== Mus musculus Sarg – Specifically androgen-regulated gene protein ==

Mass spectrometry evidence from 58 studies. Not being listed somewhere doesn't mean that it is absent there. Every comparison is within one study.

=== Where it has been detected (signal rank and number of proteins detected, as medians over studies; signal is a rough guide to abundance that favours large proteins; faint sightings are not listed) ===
* type II pneumocytes [#570 of 1600 (1 study)]
* alveolar type 2 cells [#1100 of 3700 (1 study)]
* lung [#1400 of 5800 (17 studies, middle half 1000 to 1500)]
* tear fluid [#640 of 1100 (2 studies, 460 to 820)]
* intestine [#2000 of 7800 (2 studies, 1600 to 2500)]
* monocytic MDSCs [#1000 of 1900 (1 study)]
* Hepa 1-6 cells [#2100 of 7800 (1 study)]
* pancreatic cancer cells [#2000 of 7100 (1 study)]
* hepatoma cells [#2400 of 8600 (1 study)]
* lung tumor [#2000 of 5500 (1 study)]
* intestinal crypts [#1900 of 4100 (1 study)]
* reticulocytes [#1300 of 2000 (1 study)]
* mammary tumor cells [#1600 of 2700 (1 study)]
* saliva [#1700 of 2700 (1 study)]
* stomach [#2800 of 7700 (3 studies, 1900 to 3100)]
* paw skin [#2800 of 6900 (2 studies, 2600 to 3000)]
* small cell lung cancer cells [#2600 of 5700 (1 study)]
* intestinal organoids [#2400 of 4600 (1 study)]
* pancreatic cancer organoids [#2500 of 5100 (1 study)]
* small intestine [#2700 of 5200 (1 study)]
* cecum [#2600 of 4200 (1 study)]
* ileum [#3100 of 6100 (1 study)]
* colon epithelial cells [#3400 of 6800 (3 studies, 1200 to 3500)]
* glomeruli [#4200 of 9700 (1 study)]
* mIMCD3 cells [#3300 of 5400 (1 study)]
* kidney [#4600 of 7400 (5 studies, 490 to 5400)]
* large intestine [#4600 of 7300 (1 study)]
* pancreas [#5000 of 7400 (2 studies, 4500 to 5500)]

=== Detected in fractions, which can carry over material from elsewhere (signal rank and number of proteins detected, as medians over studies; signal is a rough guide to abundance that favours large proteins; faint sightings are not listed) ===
* lung, nuclear extract [#1700 of 7400 (1 study)]

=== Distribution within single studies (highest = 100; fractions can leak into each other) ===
* lung 100, stomach 73, small intestine 63, kidney 29, down to liver 13
* paw skin 100

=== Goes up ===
* activated vs naive — primary B cells from mouse lymph nodes — quantified only in Activated control (n=3)
* mTOR inhibitor (5 days) vs normal E4.5 — single pre-implantation mouse embryos — 2x (n=4)

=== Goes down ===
* FOXO inhibitor vs none, both under mTOR inhibitor for 2 days — single pre-implantation mouse embryos — 2x (n=5)
* FOXO inhibitor vs none, both under mTOR inhibitor for 5 days — single pre-implantation mouse embryos — 3.1x (n=4)
* FOXO inhibitor vs none, both with L-carnitine under mTOR inhibitor for 5 days — single pre-implantation mouse embryos — 4x (n=5)
* ZNG1 mutant vs wild type, both with Beng50 — cultured mouse cells with mutant ZNG1 vs cultured mouse cells with wild-type ZNG1 — 2x (n=4)
* 6-AN/Cys@ZIF-8 (24 h) vs untreated — mouse Hepa1-6 hepatoma cells — 1.7x (n=4)
* bleomycin vs saline, in Vcan heterozygous mice — lung tissue of mice — 2.1x (n=3)
* bleomycin (21 days) vs PBS, in wild type — lung of adult C57BL/6J mice — 1.3x (n=3)
* cerulein-induced acute pancreatitis vs sham — pancreas of mice — 1.6x (n=6)
* 24 h 2D culture of primary hepatocytes vs whole liver — primary hepatocytes isolated from liver of adult male C57BL/6NTac mice and 2D-cultured vs liver of adult male C57BL/6NTac mice — 5x (n=8)
* treated vs untreated — proximal colon of mice — 1.7x (n=8)
* 4 weeks vs 1 week of age — spleen of C57BL/6J mice — 2.1x (n=10)
* corneal abrasion (18 h) vs basal, in Pax6+/+ mice — tears of adult female mice — 1.7x (n=5)
* corneal abrasion (18 h) vs basal, in Pax6+/- mutant mice — tears of adult female mice — 1.7x (n=5)

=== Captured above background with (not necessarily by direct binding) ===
* BMAL1 pull-down vs IgG control, ZT4 — chromatin immunoprecipitates from formaldehyde-crosslinked lung of C57BL/6N mice — quantified only in BMAL1 ZT4 (n=3)
* BMAL1 pull-down vs IgG control, ZT7 — chromatin immunoprecipitates from formaldehyde-crosslinked lung of C57BL/6N mice — 2.4x (n=3)

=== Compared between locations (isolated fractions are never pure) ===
* kidney vs brain — Mus musculus — 3.5x higher (n=2)
* Lgr5-high cells vs Lgr5-low cells — Mus musculus — 1.7x lower (n=12)
* lung vs liver, ZT10 — Mus musculus nuclear extract — quantified only in Lung ZT10 (n=3)

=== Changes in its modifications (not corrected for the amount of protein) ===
* S397 phosphorylation (Q8BI29): hepatocyte Lkb1 knockout vs wild type, fasted — liver of adult male fasted mice with inducible hepatocyte-specific Lkb1 deletion or Cre-negative Lkb1 flox littermate controls — quantified only in Lkb1 KO fasted (n=4)
* S397 phosphorylation (Q8BI29): long-acting glucagon analogue vs vehicle, chow diet — liver of mice — 14x higher (n=4)
* S397 phosphorylation (Q8BI29): 32 °C vs 37 °C, both in 350 mOsm/l medium — quiescent primary lung fibroblasts from mice, grown to confluence in culture — 1.3x higher (n=2)
* S397 phosphorylation (Q8BI29): Fgfr2 lacking exon 18 overexpression vs GFP — mouse NMuMG mammary epithelial cells stably expressing the indicated construct — quantified only in GFP control (n=4)